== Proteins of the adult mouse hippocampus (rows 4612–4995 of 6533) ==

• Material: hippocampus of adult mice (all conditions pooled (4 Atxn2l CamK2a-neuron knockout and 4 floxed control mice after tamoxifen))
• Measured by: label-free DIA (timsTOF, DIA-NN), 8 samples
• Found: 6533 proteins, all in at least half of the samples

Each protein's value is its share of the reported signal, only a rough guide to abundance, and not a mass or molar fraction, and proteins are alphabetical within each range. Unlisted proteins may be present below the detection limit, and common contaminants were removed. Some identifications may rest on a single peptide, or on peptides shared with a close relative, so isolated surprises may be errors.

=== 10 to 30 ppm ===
ABCG4; AFAP1; AFF4; AFM; AHDC1; AKAP13; AKTIP; ANAPC2; ANKRD44; ANPEP; APIP.
ARHGAP6; ARL2; ASIC2; B3GAT3 from Parmotrema perforatum; BET1L; BLOC1S1; BRINP2; CASKIN2; CCDC149 (Coiled-coil domain containing 149) from Naja naja; CCDC86; CCDC92B.
CDC27; CDK19; CELSR2; CGNL1; CLSTN2; CNOT2; COL18A1; COL6A1; CORO2A; CPSF2; CRABP1.
CRNKL1; CSMD2; CWF19L1; DACT3; DAXX; DENND5B; DEPTOR; DGUOK; DHRS7B; DNAJC27; DNAJC28.
DPYD; ECSIT; EDEM3; EFNB3; EIF4ENIF1; ELAVL2; EPHA6; EPHX2; EXOSC1; EXOSC2; FADS1.
FAM184A (Family with sequence similarity 184 member Ab) from Gadus morhua; FBXO10; FGFR3; FIG4; FOLH1; GABRA3; GCC1; GGA2; GLRX2; GNE; GNPAT.
GNPNAT1; GPAM; GPAT4; GRIK5; GTF2H1; GTPBP4; HBS1L; HERC2; HSD11B1; HSPB1; IL1RAP.
IREB2; IRF2BP2; ITGAM; ITGB5; ITIH5; KBTBD2; KLHL11; LAMA5; LMO4; MAP3K12; MAPK14.
MB; MBD2; MED15; MED30; MED7; MEGF9; METTL13; MFN1; MIEF1; MINDY3; MMAA.
MOB2; MTCL1; MTIF2; MTMR3; MTR; MUL1; MYL6B; NADK; NETO2; NINJ1; NPRL2.
NR2C2; PAK6; PAXBP1; PDE12; PDIA5; PHLDA3; PI4KB; PLEKHA7; PLIN3; PMVK; PNKD.
PNPLA8; POLR3D; PPFIA1; PPFIBP2; PPP1R3D; PREB; PROX1; PRRC1; PSMG3; PTBP3; PTCD3.
RASGRP2; RBM5; RCBTB1; RGS20; RICTOR; RMC1; RMND1; RND2; RNF128; RPAP3; SCFD2.
SEC11A; SECISBP2L; SEL1L; SKIC3; SLC22A23; SMPD4; SNAPIN; SNX13; SPATS2L; SREK1; SSH2.
STAMBPL1; STRIP2; STX17; SYT11; TACO1; TBCEL; TBL1X; TCF20; THOC5; TLK2; TMBIM6.
TMEM132E (Transmembrane protein 132E) from Ursus americanus; TMEM68; TNS3; TOX2; TPH1; TRAF7; TRAK1; TRHDE; TRIM36; TSPYL5; UAP1L1.
UNC45A; USF1; USP35; VAMP8; VEZT; WDR70; WDTC1; XKR4; YOD1; ZBTB16; ZNFX1.
ZNRF1.

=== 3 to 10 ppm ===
ABRACL; ACP2; AGBL4; AGPAT4; AMIGO1; ANKRD49; ANO6; APOD; AQP4; ARHGAP20; ASB6; ATG101; ATG4C; ATP8B1; ATXN1.
BAG3; BCAT2; BORCS6; C17orf75; CA3; CA5B; CACNG4; CALHM5; CARMIL1; Ccdc127 (CC127 protein) from Chionis minor; CCN2; CDH9; CIC; CLVS2; COG7.
COIL; COL12A1; CPNE9; CRADD; CWC22; DAB2; DHX36; ECHS1; EIF2B4; EML6; ENPP5; ESYT2; FAH; FAM13C; FAT1.
FBXO28; FDFT1; FHIP2A; FOXG1; FRMD4B; GAB1; GABPA; GABRA4; GEMIN8; GFOD1; GNG10; GPX3; GRAMD1A; GRSF1; GTF3C3.
HMGCS2; HNRNPA1; HP; IAH1; IGSF3; IKBKG; JAG1; KAT8; KBTBD7; KCNB2; KCTD6; KDM1A; KEAP1; KIF21B; KPNA6.
KPTN; LAMP5; LGMN; LIG3; LMBRD2; LRP4; LRRN1; LUM; LUZP2; MAPKAPK2; MARCHF6; MAST3; MID2; MKRN1; MLIP.
MLYCD; MORF4L2; MRE11; MRI1; MRPL47; MRPS14; MRPS21; MRTFA; MSTO1; MTA3; MYO5B; NACAD; NCOR1; NCOR2; NECTIN1.
NELFCD; NFKB1; NUB1; NUDT4; NUP188; NUP43; NYAP1; P4HTM; PCMTD1; PCYOX1; PDCL; PDZD11; PHAF1; PHLPP1; PIK3CB.
PJA1; PLEKHF2; PNOC; POLR1D; POLR2H; PRKCZ; PRKG2; PTGS1; PTPRK; RAI1; RETREG1; REXO4; RIC8A; RSF1; RWDD2A.
SELENOK; SEMA6D; SETD2; SGF29; SGPL1; SHC2; SIRT5; SLC25A24; SLC25A29; SLC25A35; SLC43A2; SMARCD3; SMG9; SNRNP27; SP4.
SPECC1L; SPOCK3; SPRED2; SPRY4; SRXN1; SSBP2; SSBP3; SSTR2; STK3; STK38; STXBP2; SYNJ2; TDRD7; TERF2IP; TFIP11.
TGFA; THUMPD3; TLE3; tmem145 (Transmembrane protein 145 isoform X2) from Carassius auratus; TMF1; TOP3B; TRAPPC13; TRMT10C; TSGA10; TSPAN9; TTC38; TXNDC9; TYRO3; UBE2D3; ULK2.
UNC80; VANGL2; VWF; WDFY2; WIPI1; XDH; XPO6; YPEL5; ZFAND2B; ZFAND6; ZFPM2; ZMAT3; ZMYM3; ZNF385B (Zinc finger protein 385B isoform X9) from Pogona vitticeps; ZNF644.
ZNRF2.